# Uroplakin-3b (UPK3B) in Homo sapiens

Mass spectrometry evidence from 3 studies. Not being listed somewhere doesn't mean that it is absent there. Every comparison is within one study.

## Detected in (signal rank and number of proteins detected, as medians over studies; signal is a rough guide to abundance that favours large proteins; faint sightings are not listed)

H226 cells — no. 1300 of 3100 (1 study)

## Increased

48 h after enzymatic dissociation vs undissociated monolayer, in human induced pluripotent stem cell-derived retinal pigment epithelium monolayers: 1.6× (n=3)
500 nM decitabine vs untreated, in human SKOV3-IP1 ovarian cancer cells: quantified only in decitabine (n=3)